## vma2 V-type proton ATPase subunit B in Schizosaccharomyces pombe

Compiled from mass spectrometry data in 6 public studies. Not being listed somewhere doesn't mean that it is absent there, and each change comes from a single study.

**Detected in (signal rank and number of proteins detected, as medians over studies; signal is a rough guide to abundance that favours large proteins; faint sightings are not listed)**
  cultured cells; rank 280 of 1800 (4 studies, 220 to 330)

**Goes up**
  Schizosaccharomyces pombe whole-cell lysates | phosphate-free medium for 8 h vs before starvation | 1.4x
  Schizosaccharomyces pombe whole-cell lysates | phosphate-free medium for 12 h vs before starvation | 1.5x
  Schizosaccharomyces pombe whole-cell lysates | phosphate-free medium for 24 h vs before starvation | 1.7x
  culture medium of Schizosaccharomyces pombe cells grown in defined synthetic medium for 12 h | phosphate starvation for 12 h vs phosphate-replete medium | 2.6x (n=3)

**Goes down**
  fission yeast p41-nmt1:slp1 cells grown in EMM | thiamine (6 h, slp1 repression) vs 0 h | 1.7x (n=4)